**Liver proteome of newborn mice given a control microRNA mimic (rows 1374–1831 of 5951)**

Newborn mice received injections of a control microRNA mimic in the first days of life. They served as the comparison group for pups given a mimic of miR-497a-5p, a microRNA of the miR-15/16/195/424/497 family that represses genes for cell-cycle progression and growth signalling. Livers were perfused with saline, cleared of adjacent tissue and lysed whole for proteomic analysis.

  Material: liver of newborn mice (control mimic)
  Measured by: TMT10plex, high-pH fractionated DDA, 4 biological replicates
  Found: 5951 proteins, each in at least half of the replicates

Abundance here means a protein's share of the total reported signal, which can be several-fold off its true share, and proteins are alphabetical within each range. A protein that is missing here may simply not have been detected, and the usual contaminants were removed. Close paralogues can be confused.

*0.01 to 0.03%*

| Symbol | Description |
| --- | --- |
| 2210010C04Rik | RIKEN cDNA 2210010C04 gene |
| Abcb10 | ATP-binding cassette sub-family B member 10, mitochondrial |
| Abcb7 | Iron-sulfur clusters transporter ABCB7, mitochondrial |
| Abcc6 | ATP-binding cassette sub-family C member 6 |
| Abcf3 | ATP-binding cassette sub-family F member 3 |
| Abhd2 | Monoacylglycerol lipase ABHD2 |
| Ablim1 | Actin-binding LIM protein 1 |
| Acap2 | Arf-GAP with coiled-coil, ANK repeat and PH domain-containing protein 2 |
| Acbd5 | Acyl-CoA-binding domain-containing protein 5 |
| Acnat1 | Acyl-coenzyme A amino acid N-acyltransferase 1 |
| Acot1 | Acyl-coenzyme A thioesterase 1 |
| Acot4 | Peroxisomal succinyl-coenzyme A thioesterase |
| Acp1 | Low molecular weight phosphotyrosine protein phosphatase |
| Acss1 | Acetyl-coenzyme A synthetase 2-like, mitochondrial |
| Acss2 | Acetyl-coenzyme A synthetase, cytoplasmic |
| Add1 | Alpha-adducin |
| Agmat | Guanidino acid hydrolase, mitochondrial |
| Ak4 | Adenylate kinase 4, mitochondrial |
| Akr1c18 | Aldo-keto reductase family 1 member C18 |
| Akr1e2 | 1,5-anhydro-D-fructose reductase |
| Alad | Delta-aminolevulinic acid dehydratase |
| Aldh18a1 | Delta-1-pyrroline-5-carboxylate synthase |
| Aldoart2 | Fructose-bisphosphate aldolase |
| Amt | Aminomethyltransferase, mitochondrial |
| Ap1m1 | AP-1 complex subunit mu-1 |
| Ap2b1 | AP-2 complex subunit beta |
| Ap3d1 | AP-3 complex subunit delta-1 |
| Api5 | Apoptosis inhibitor 5 |
| Arglu1 | Arginine and glutamate-rich protein 1 |
| Arhgdib | Rho GDP-dissociation inhibitor 2 |
| Arhgef1 | Rho guanine nucleotide exchange factor 1 |
| Arhgef2 | Rho guanine nucleotide exchange factor 2 |
| Arpc1a | Actin-related protein 2/3 complex subunit 1A |
| Asah1 | Acid ceramidase |
| Asns | Asparagine synthetase [glutamine-hydrolyzing] |
| Aspdh | Aspartate dehydrogenase domain-containing protein |
| Atp5mg | ATP synthase F(0) complex subunit g, mitochondrial |
| Atp5mk | ATP synthase F(0) complex subunit k, mitochondrial |
| Atrx | Transcriptional regulator ATRX |
| Atxn2l | Ataxin-2-like protein |
| Auh | Methylglutaconyl-CoA hydratase, mitochondrial |
| Aup1 | Lipid droplet-regulating VLDL assembly factor AUP1 |
| Bcl2l13 | Bcl-2-like protein 13 |
| Bgn | Biglycan |
| Bin2 | Bridging integrator 2 |
| Blmh | Bleomycin hydrolase |
| Bpnt1 | 3'(2'),5'-bisphosphate nucleotidase 1 |
| Btf3l4 | Transcription factor BTF3 homolog 4 |
| Bud31 | Protein BUD31 homolog |
| Cab39 | Calcium-binding protein 39 |
| Camp | Cathelicidin antimicrobial peptide |
| Capza1 | F-actin-capping protein subunit alpha-1 |
| Casp8 | Caspase-8 |
| Cast | Calpastatin |
| Cavin1 | Caveolae-associated protein 1 |
| Cbr4 | 3-oxoacyl-[acyl-carrier-protein] reductase |
| Cbx3 | Chromobox protein homolog 3 |
| Ccs | Copper chaperone for superoxide dismutase |
| Cd2ap | CD2-associated protein |
| Cd36 | Platelet glycoprotein 4 |
| Cdc5l | Cell division cycle 5-like protein |
| Cdh1 | Cadherin-1 |
| Cdk5rap3 | CDK5 regulatory subunit-associated protein 3 |
| Cdv3 | Protein CDV3 |
| Cenpv | Centromere protein V |
| Cfdp1 | Craniofacial development protein 1 |
| Cfi | Complement factor I |
| Chmp1a | Charged multivesicular body protein 1a |
| Chmp5 | Charged multivesicular body protein 5 |
| Chordc1 | Cysteine and histidine-rich domain-containing protein 1 |
| Cisd1 | CDGSH iron-sulfur domain-containing protein 1 |
| Ckm | Creatine kinase M-type |
| Clcc1 | Chloride channel CLIC-like protein 1 |
| Clpb | Mitochondrial disaggregase |
| Clta | Clathrin light chain A |
| Clybl | Citramalyl-CoA lyase, mitochondrial |
| Cmpk1 | UMP-CMP kinase |
| Cobll1 | Cordon-bleu protein-like 1 |
| Cops3 | COP9 signalosome complex subunit 3 |
| Cops4 | COP9 signalosome complex subunit 4 |
| Cox7c | Cytochrome c oxidase subunit 7C, mitochondrial |
| Cpsf1 | Cleavage and polyadenylation specificity factor subunit 1 |
| Csrp1 | Cysteine and glycine-rich protein 1 |
| Ctbp2 | C-terminal-binding protein 2 |
| Ctps2 | CTP synthase 2 |
| Ctrb1 | Chymotrypsinogen B |
| Ctsh | Pro-cathepsin H |
| Ctsl | Procathepsin L |
| Cul4a | Cullin-4A |
| Cul5 | Cullin-5 |
| Cyb5b | Cytochrome b5 type B |
| Cyp1a2 | Cytochrome P450 1A2 |
| Cyp2b9 | Cytochrome P450 2B9 |
| Cyp2c69 | Cytochrome P450, family 2, subfamily c, polypeptide 69 |
| Cyp3a16 | Cytochrome P450 3A16 |
| Cyrib | CYFIP-related Rac1 interactor B |
| D8Ertd738e | Leydig cell tumor 10 kDa protein homolog |
| Dab2 | Disabled homolog 2 |
| Ddah1 | N(G),N(G)-dimethylarginine dimethylaminohydrolase 1 |
| Ddx18 | ATP-dependent RNA helicase DDX18 |
| Ddx27 | Probable ATP-dependent RNA helicase DDX27 |
| Ddx42 | ATP-dependent RNA helicase DDX42 |
| Dera | Deoxyribose-phosphate aldolase |
| Dhx36 | ATP-dependent DNA/RNA helicase DHX36 |
| Dkc1 | H/ACA ribonucleoprotein complex subunit DKC1 |
| Dmac1 | Distal membrane-arm assembly complex protein 1 |
| Dnaja2 | DnaJ homolog subfamily A member 2 |
| Dnajc2 | DnaJ homolog subfamily C member 2 |
| Dnajc8 | DnaJ homolog subfamily C member 8 |
| Dsg2 | Desmoglein-2 |
| Dtx3l | E3 ubiquitin-protein ligase DTX3L |
| Dtymk | Thymidylate kinase |
| Dut | Deoxyuridine 5'-triphosphate nucleotidohydrolase |
| Dync1i2 | Cytoplasmic dynein 1 intermediate chain 2 |
| Dync1li1 | Cytoplasmic dynein 1 light intermediate chain 1 |
| Echdc2 | Enoyl-CoA hydratase domain-containing protein 2, mitochondrial |
| Ecpas | Proteasome adapter and scaffold protein ECM29 |
| Edc4 | Enhancer of mRNA-decapping protein 4 |
| Eefsec | Selenocysteine-specific elongation factor |
| Efl1 | Elongation factor-like GTPase 1 |
| Eif2b2 | Translation initiation factor eIF2B subunit beta |
| Eif2b4 | Translation initiation factor eIF2B subunit delta |
| Eif3e | Eukaryotic translation initiation factor 3 subunit E |
| Elp1 | Elongator complex protein 1 |
| Emc1 | ER membrane protein complex subunit 1 |
| Emc2 | ER membrane protein complex subunit 2 |
| Emc7 | Endoplasmic reticulum membrane protein complex subunit 7 |
| Endog | Endonuclease G, mitochondrial |
| Enpep | Glutamyl aminopeptidase |
| Entpd5 | Ectonucleoside triphosphate diphosphohydrolase 5 |
| Epx | Eosinophil peroxidase |
| Erlin2 | Erlin-2 |
| Ero1a | ERO1-like protein alpha |
| Esd | S-formylglutathione hydrolase |
| Etf1 | Eukaryotic peptide chain release factor subunit 1 |
| Exoc1 | Exocyst complex component 1 |
| Exoc8 | Exocyst complex component 8 |
| Exosc1 | Exosome complex component CSL4 |
| F11 | Coagulation factor XI |
| Faah | Fatty-acid amide hydrolase 1 |
| Fam136a | Protein FAM136A |
| Fdxr | NADPH:adrenodoxin oxidoreductase, mitochondrial |
| Fggy | FGGY carbohydrate kinase domain-containing protein |
| Fhl1 | Four and a half LIM domains protein 1 |
| Fkbp15 | FK506-binding protein 15 |
| Fkbp2 | Peptidyl-prolyl cis-trans isomerase FKBP2 |
| Fkbp8 | Peptidyl-prolyl cis-trans isomerase FKBP8 |
| Fndc3a | Fibronectin type-III domain-containing protein 3A |
| Fubp3 | Far upstream element (FUSE)-binding protein 3 |
| Fxr1 | RNA-binding protein FXR1 |
| G3bp1 | Ras GTPase-activating protein-binding protein 1 |
| Galm | Galactose mutarotase |
| Galns | N-acetylgalactosamine-6-sulfatase |
| Gapvd1 | GTPase-activating protein and VPS9 domain-containing protein 1 |
| Gbp2 | Guanylate-binding protein 2 |
| Gbp6 | Guanylate-binding protein 6 |
| Gcat | 2-amino-3-ketobutyrate coenzyme A ligase, mitochondrial |
| Gcc2 | GRIP and coiled-coil domain-containing protein 2 |
| Gclm | Glutamate--cysteine ligase regulatory subunit |
| Gfer | FAD-linked sulfhydryl oxidase ALR |
| Gfpt1 | Glutamine--fructose-6-phosphate aminotransferase [isomerizing] 1 |
| Glrx3 | Glutaredoxin-3 |
| Golga2 | Golgin subfamily A member 2 |
| Golga5 | Golgin subfamily A member 5 |
| Gpd1l | Glycerol-3-phosphate dehydrogenase 1-like protein |
| Gpx1 | Glutathione peroxidase 1 |
| Grb2 | Growth factor receptor-bound protein 2 |
| Gstk1 | Glutathione S-transferase kappa 1 |
| Gzma | Granzyme A |
| Hbb-b1 | Hemoglobin subunit beta-1 |
| Hbs1l | HBS1-like protein |
| Hcls1 | Hematopoietic lineage cell-specific protein |
| Hectd1 | E3 ubiquitin-protein ligase HECTD1 |
| Hemgn | Hemogen |
| Hibadh | 3-hydroxyisobutyrate dehydrogenase, mitochondrial |
| Hip1 | Huntingtin-interacting protein 1 |
| Hk2 | Hexokinase-2 |
| Hook3 | Protein Hook homolog 3 |
| Hprt1 | Hypoxanthine-guanine phosphoribosyltransferase |
| Hrg | Histidine-rich glycoprotein |
| Hsd3b7 | 3 beta-hydroxysteroid dehydrogenase type 7 |
| Hspa4l | Heat shock 70 kDa protein 4L |
| Iah1 | Isoamyl acetate-hydrolyzing esterase 1 homolog |
| Idh3b | Isocitrate dehydrogenase |
| Ilf2 | Interleukin enhancer-binding factor 2 |
| Ilkap | Integrin-linked kinase-associated serine/threonine phosphatase 2C |
| Impa1 | Inositol monophosphatase 1 |
| Inpp5d | Phosphatidylinositol 3,4,5-trisphosphate 5-phosphatase 1 |
| Insr | Insulin receptor |
| Ipo7 | Importin-7 |
| Iscu | Iron-sulfur cluster assembly enzyme ISCU |
| Itga5 | Integrin alpha-5 |
| Itgav | Integrin alpha-V |
| Jak1 | Tyrosine-protein kinase JAK1 |
| Jup | Junction plakoglobin |
| Kctd12 | BTB/POZ domain-containing protein KCTD12 |
| Kdm1a | Lysine-specific histone demethylase 1A |
| Klc4 | Kinesin light chain 4 |
| Lamp1 | Lysosome-associated membrane glycoprotein 1 |
| Lgals3bp | Galectin-3-binding protein |
| Lgals9 | Galectin-9 |
| Lrba | Lipopolysaccharide-responsive and beige-like anchor protein |
| Lrrc47 | Leucine-rich repeat-containing protein 47 |
| Luc7l3 | Luc7-like protein 3 |
| Man1a1 | Mannosyl-oligosaccharide 1,2-alpha-mannosidase IA |
| Manf | Mesencephalic astrocyte-derived neurotrophic factor |
| Map2k2 | Dual specificity mitogen-activated protein kinase kinase 2 |
| Map2k4 | Dual specificity mitogen-activated protein kinase kinase 4 |
| Mesd | LRP chaperone MESD |
| Mfn1 | Mitofusin-1 |
| Mlec | Malectin |
| Mlycd | Malonyl-CoA decarboxylase, mitochondrial |
| Mocs1 | Molybdenum cofactor biosynthesis protein 1 |
| Mpc2 | Mitochondrial pyruvate carrier 2 |
| Mpp1 | 55 kDa erythrocyte membrane protein |
| Mri1 | Methylthioribose-1-phosphate isomerase |
| Mrpl11 | Large ribosomal subunit protein uL11m |
| Mrpl24 | Large ribosomal subunit protein uL24m |
| Mrpl39 | Large ribosomal subunit protein mL39 |
| Mrpl41 | Large ribosomal subunit protein mL41 |
| Mrpl55 | Large ribosomal subunit protein mL55 |
| Mrpl9 | Large ribosomal subunit protein bL9m |
| Mrps35 | Small ribosomal subunit protein mS35 |
| Mrps5 | Small ribosomal subunit protein uS5m |
| Msh2 | DNA mismatch repair protein Msh2 |
| Msr1 | Macrophage scavenger receptor types I and II |
| Mtarc1 | Mitochondrial amidoxime-reducing component 1 |
| Mtdh | Protein LYRIC |
| Myh14 | Myosin-14 |
| Myl1 | Myosin light chain 1/3, skeletal muscle isoform |
| Mylk | Myosin light chain kinase, smooth muscle |
| Naa25 | N-alpha-acetyltransferase 25, NatB auxiliary subunit |
| Naca | Nascent polypeptide-associated complex subunit alpha, muscle-specific form |
| Naga | Alpha-N-acetylgalactosaminidase |
| Nampt | Nicotinamide phosphoribosyltransferase |
| Nans | N-acetylneuraminate-9-phosphate synthase |
| Naprt | Nicotinate phosphoribosyltransferase |
| Nbas | Neuroblastoma-amplified sequence |
| Ncapd2 | Condensin complex subunit 1 |
| Ndufa4 | Cytochrome c oxidase subunit NDUFA4 |
| Ndufaf2 | NADH dehydrogenase [ubiquinone] 1 alpha subcomplex assembly factor 2 |
| Ndufb10 | NADH dehydrogenase [ubiquinone] 1 beta subcomplex subunit 10 |
| Ndufc2 | NADH dehydrogenase [ubiquinone] 1 subunit C2 |
| Ndufs3 | NADH dehydrogenase [ubiquinone] iron-sulfur protein 3, mitochondrial |
| Nid1 | Nidogen-1 |
| Nit1 | Deaminated glutathione amidase |
| Nmral1 | NmrA-like family domain-containing protein 1 |
| Nmt1 | Glycylpeptide N-tetradecanoyltransferase 1 |
| Nop58 | Nucleolar protein 58 |
| Nploc4 | Nuclear protein localization protein 4 homolog |
| Nrdc | Nardilysin |
| Nsun2 | RNA cytosine C(5)-methyltransferase NSUN2 |
| Nub1 | NEDD8 ultimate buster 1 |
| Nucks1 | Nuclear ubiquitous casein and cyclin-dependent kinase substrate 1 |
| Nudt12 | NAD-capped RNA hydrolase NUDT12 |
| Nudt19 | Acyl-coenzyme A diphosphatase NUDT19 |
| Numb | Protein numb homolog |
| Nup153 | Nuclear pore complex protein Nup153 |
| Nup205 | Nucleoporin 205 |
| Nup214 | Nuclear pore complex protein Nup214 |
| Nxf1 | Nuclear RNA export factor 1 |
| Oat | Ornithine aminotransferase, mitochondrial |
| Ociad1 | OCIA domain-containing protein 1 |
| Osbpl9 | Oxysterol-binding protein-related protein 9 |
| Otulin | Ubiquitin thioesterase otulin |
| Pabpn1 | Polyadenylate-binding protein 2 |
| Pacsin3 | Protein kinase C and casein kinase II substrate protein 3 |
| Pafah1b1 | Platelet-activating factor acetylhydrolase IB subunit beta |
| Pals2 | Protein PALS2 |
| Pam16 | Mitochondrial import inner membrane translocase subunit TIM16 |
| Parp9 | Protein mono-ADP-ribosyltransferase PARP9 |
| Parva | Alpha-parvin |
| Pck2 | Phosphoenolpyruvate carboxykinase [GTP], mitochondrial |
| Pde2a | cGMP-dependent 3',5'-cyclic phosphodiesterase |
| Pds5a | Sister chromatid cohesion protein PDS5 homolog A |
| Pebp1 | Phosphatidylethanolamine-binding protein 1 |
| Pecam1 | Platelet endothelial cell adhesion molecule |
| Pex19 | Peroxisomal biogenesis factor 19 |
| Pfas | Phosphoribosylformylglycinamidine synthase |
| Pfdn2 | Prefoldin subunit 2 |
| Pfkfb1 | 6-phosphofructo-2-kinase/fructose-2,6-bisphosphatase 1 |
| Pfkm | ATP-dependent 6-phosphofructokinase, muscle type |
| Pgam5 | Serine/threonine-protein phosphatase PGAM5, mitochondrial |
| Pgls | 6-phosphogluconolactonase |
| Pgm2 | Phosphopentomutase |
| Phyh | Phytanoyl-CoA dioxygenase, peroxisomal |
| Pik3ap1 | Phosphoinositide 3-kinase adapter protein 1 |
| Pir | Pirin |
| Plxnb2 | Plexin-B2 |
| Poldip2 | Polymerase delta-interacting protein 2 |
| Ppa2 | Inorganic pyrophosphatase 2, mitochondrial |
| Ppic | Peptidyl-prolyl cis-trans isomerase C |
| Ppm1a | Protein phosphatase 1A |
| Ppp1cb | Serine/threonine-protein phosphatase PP1-beta catalytic subunit |
| Ppp1r12a | Protein phosphatase 1 regulatory subunit 12A |
| Ppp1r21 | Protein phosphatase 1 regulatory subunit 21 |
| Ppp2ca | Serine/threonine-protein phosphatase 2A catalytic subunit alpha isoform |
| Prcp | Lysosomal Pro-X carboxypeptidase |
| Prg2 | Bone marrow proteoglycan |
| Prkaa1 | 5'-AMP-activated protein kinase catalytic subunit alpha-1 |
| Prpf31 | U4/U6 small nuclear ribonucleoprotein Prp31 |
| Prpf4 | U4/U6 small nuclear ribonucleoprotein Prp4 |
| Prpf40a | Pre-mRNA-processing factor 40 homolog A |
| Prrc1 | Protein PRRC1 |
| Prrc2c | Protein PRRC2C |
| Psmb3 | Proteasome subunit beta type-3 |
| Psmd4 | 26S proteasome non-ATPase regulatory subunit 4 |
| Psmd5 | 26S proteasome non-ATPase regulatory subunit 5 |
| Psmd8 | 26S proteasome non-ATPase regulatory subunit 8 |
| Psme3 | Proteasome activator complex subunit 3 |
| Pspc1 | Paraspeckle component 1 |
| Pter | N-acetyltaurine hydrolase |
| Ptgr2 | Prostaglandin reductase 2 |
| Ptp4a2 | Protein tyrosine phosphatase type IVA 2 |
| Ptpa | Serine/threonine-protein phosphatase 2A activator |
| Ptpn11 | Tyrosine-protein phosphatase non-receptor type 11 |
| Ptprc | Receptor-type tyrosine-protein phosphatase C |
| Pttg1ip | Pituitary tumor-transforming gene 1 protein-interacting protein |
| Pura | Transcriptional activator protein Pur-alpha |
| Qki | KH domain-containing RNA-binding protein QKI |
| Rab18 | Ras-related protein Rab-18 |
| Rab2a | Ras-related protein Rab-2A |
| Rab3gap2 | Rab3 GTPase-activating protein non-catalytic subunit |
| Rabgap1 | Rab GTPase-activating protein 1 |
| Rac1 | Ras-related C3 botulinum toxin substrate 1 |
| Rad23b | UV excision repair protein RAD23 homolog B |
| Rala | Ras-related protein Ral-A |
| Rbm10 | RNA-binding protein 10 |
| Rbm17 | Splicing factor 45 |
| Rbm22 | Pre-mRNA-splicing factor RBM22 |
| Rbm8a | RNA-binding protein 8A |
| Rbp4 | Retinol-binding protein 4 |
| Rdh9 | Cis-retinol/androgen dehydrogenase type 3 |
| Rela | Transcription factor p65 |
| Rer1 | Protein RER1 |
| Rfc4 | Replication factor C subunit 4 |
| Rmdn3 | Regulator of microtubule dynamics protein 3 |
| Rnf114 | E3 ubiquitin-protein ligase RNF114 |
| Rnpep | Aminopeptidase B |
| Rpl22l1 | Ribosomal protein eL22-like 1 |
| Rpl27a | Large ribosomal subunit protein uL15 |
| Rps12 | Small ribosomal subunit protein eS12 |
| Rsu1 | Ras suppressor protein 1 |
| Rtn3 | Reticulon-3 |
| Rufy1 | RUN and FYVE domain-containing protein 1 |
| Ruvbl1 | RuvB-like 1 |
| S100a11 | Protein S100-A11 |
| Sar1b | Small COPII coat GTPase SAR1B |
| Sarnp | SAP domain-containing ribonucleoprotein |
| Sart3 | Spliceosome associated factor 3, U4/U6 recycling protein |
| Scarb1 | Scavenger receptor class B member 1 |
| Scfd1 | Sec1 family domain-containing protein 1 |
| Sec13 | Protein SEC13 homolog |
| Sec16a | Protein transport protein Sec16A |
| Sec23ip | SEC23-interacting protein |
| Sec63 | Translocation protein SEC63 homolog |
| Sephs2 | Selenide, water dikinase 2 |
| Serpina1a | Alpha-1-antitrypsin 1-1 |
| Serpinb6 | Serpin B6 |
| Sh3bgrl | Adapter Sh3bgrl |
| Siglec1 | Sialoadhesin |
| Skic3 | Superkiller complex protein 3 |
| Slc12a7 | Solute carrier family 12 member 7 |
| Slc25a42 | Mitochondrial coenzyme A transporter SLC25A42 |
| Slc31a1 | High affinity copper uptake protein 1 |
| Smarcc1 | SWI/SNF complex subunit SMARCC1 |
| Snrnp40 | U5 small nuclear ribonucleoprotein 40 kDa protein |
| Snrpa | U1 small nuclear ribonucleoprotein A |
| Snx1 | Sorting nexin-1 |
| Snx3 | Sorting nexin-3 |
| Sorbs1 | Sorbin and SH3 domain-containing protein 1 |
| Spr | Sepiapterin reductase |
| Sptlc1 | Serine palmitoyltransferase 1 |
| Sqor | Sulfide:quinone oxidoreductase, mitochondrial |
| Sri | Sorcin |
| Srsf10 | Serine/arginine-rich splicing factor 10 |
| Srsf5 | Serine/arginine-rich splicing factor 5 |
| Srsf9 | Serine/arginine-rich splicing factor 9 |
| Stat5b | Signal transducer and activator of transcription 5B |
| Stau1 | Double-stranded RNA-binding protein Staufen homolog 1 |
| Stfa2 | Stefin-2 |
| Stoml2 | Stomatin-like protein 2, mitochondrial |
| Stxbp3 | Syntaxin-binding protein 3 |
| Sugt1 | Protein SGT1 homolog |
| Sult1d1 | Sulfotransferase 1 family member D1 |
| Sun2 | SUN domain-containing protein 2 |
| Syne2 | Nesprin-2 |
| Tagln | Transgelin |
| Tap1 | Antigen peptide transporter 1 |
| Tapbpl | Tapasin-related protein |
| Tbcb | Tubulin-folding cofactor B |
| Tcirg1 | V-type proton ATPase subunit a |
| Thnsl2 | Threonine synthase-like 2 |
| Thop1 | Thimet oligopeptidase |
| Timm13 | Mitochondrial import inner membrane translocase subunit Tim13 |
| Timm21 | Mitochondrial import inner membrane translocase subunit Tim21 |
| Tm9sf2 | Transmembrane 9 superfamily member 2 |
| Tm9sf4 | Transmembrane 9 superfamily member 4 |
| Tmem205 | Transmembrane protein 205 |
| Tmlhe | Trimethyllysine dioxygenase, mitochondrial |
| Tmod3 | Tropomodulin-3 |
| Tomm34 | Mitochondrial import receptor subunit TOM34 |
| Tpd52l2 | Tumor protein D54 |
| Tra2b | Transformer-2 protein homolog beta |
| Trappc8 | Trafficking protein particle complex 8 |
| Trim25 | E3 ubiquitin/ISG15 ligase TRIM25 |
| Tsn | Translin |
| Ttc36 | Tetratricopeptide repeat protein 36 |
| Ttc38 | Tetratricopeptide repeat protein 38 |
| Tubb5 | Tubulin beta-5 chain |
| Txnl1 | Thioredoxin-like protein 1 |
| Uap1l1 | UDP-N-acetylhexosamine pyrophosphorylase-like protein 1 |
| Ubap2l | Ubiquitin-associated protein 2-like |
| Ube2l6 | Ubiquitin/ISG15-conjugating enzyme E2 L6 |
| Ufd1 | Ubiquitin recognition factor in ER-associated degradation protein 1 |
| Ugdh | UDP-glucose 6-dehydrogenase |
| Ugt2b1 | UDP-glucuronosyltransferase |
| Ugt3a2 | UDP-glucuronosyltransferase 3A2 |
| Upb1 | Beta-ureidopropionase |
| Urod | Uroporphyrinogen decarboxylase |
| Usp10 | Ubiquitin carboxyl-terminal hydrolase 10 |
| Usp15 | Ubiquitin carboxyl-terminal hydrolase 15 |
| Usp24 | Ubiquitin carboxyl-terminal hydrolase 24 |
| Usp7 | Ubiquitin carboxyl-terminal hydrolase 7 |
| Vasp | Vasodilator-stimulated phosphoprotein |
| Vat1 | Synaptic vesicle membrane protein VAT-1 homolog |
| Vbp1 | Prefoldin subunit 3 |
| Vps13c | Intermembrane lipid transfer protein VPS13C |
| Vps26a | Vacuolar protein sorting-associated protein 26A |
| Vps4b | Vacuolar protein sorting-associated protein 4B |
| Vrk1 | Serine/threonine-protein kinase VRK1 |
| Xdh | Xanthine dehydrogenase/oxidase |
| Ywhab | 14-3-3 protein beta/alpha |
| Zc3h7b | Zinc finger CCCH type-containing 7B |
| Zfr | Zinc finger RNA-binding protein |

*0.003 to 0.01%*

| Gene | Name |
| --- | --- |
| Arfip1 | Arfaptin-1 |
| Azgp1 | Zinc-alpha-2-glycoprotein |
| Etnppl | Ethanolamine-phosphate phospho-lyase |
| Glyctk | Glycerate kinase |
| Hspa14 | Heat shock 70 kDa protein 14 |
| Itgb3 | Integrin beta-3 |
| Lamp2 | Lysosome-associated membrane glycoprotein 2 |
| Mrpl45 | Large ribosomal subunit protein mL45 |
| Mrps6 | Small ribosomal subunit protein bS6m |
| Naa50 | N-alpha-acetyltransferase 50 |
| Ndufs4 | NADH dehydrogenase [ubiquinone] iron-sulfur protein 4, mitochondrial |
| Nemf | Ribosome quality control complex subunit NEMF |
| Nln | Neurolysin, mitochondrial |
| Nup133 | Nuclear pore complex protein Nup133 |
| P3h1 | Prolyl 3-hydroxylase 1 |
| Pak2 | Serine/threonine-protein kinase PAK 2 |
| Prmt1 | Protein arginine N-methyltransferase 1 |
| Psip1 | PC4 and SFRS1-interacting protein |
| Stk10 | Serine/threonine-protein kinase 10 |
| Sts | Steryl-sulfatase |
| Tfg | TFG protein |
| Tsc2 | Tuberin |
| Xpo1 | Exportin-1 |